== Glycine max LOC100796371, Tubulin alpha chain ==

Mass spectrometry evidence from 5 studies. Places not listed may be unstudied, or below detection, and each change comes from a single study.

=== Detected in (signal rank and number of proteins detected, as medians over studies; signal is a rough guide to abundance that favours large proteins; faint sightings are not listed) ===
- alternative protein food	#490 of 4300 (1 study)
- leaf	#450 of 1800 (1 study)
- tofu	#530 of 1300 (1 study)
- miso (microbial community with Glycine max)	#540 of 1200 (1 study)
- seed	#1300 of 3500 (1 study)
- root	#1800 of 5500 (1 study)